# Tubulin polyglutamylase TTLL11 (TTLL11), Homo sapiens

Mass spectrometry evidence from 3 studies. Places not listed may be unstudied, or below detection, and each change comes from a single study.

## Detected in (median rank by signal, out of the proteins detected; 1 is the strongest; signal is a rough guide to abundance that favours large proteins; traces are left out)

skeletal muscle; no. 3300 of 5100 (1 study)

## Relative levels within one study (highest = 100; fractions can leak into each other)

SK-MEL-3 cells 100, SH-4 cells 94, G-361 cells 66, SK-MEL-1 cells 29, down to A375 cells 16

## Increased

human ASC/TERT1 adipose-derived mesenchymal stem cells carrying an empty vector; osteogenic induction for 14 days vs growth medium (day 0), mock control cells: quantified only in mock day 14 (n=3)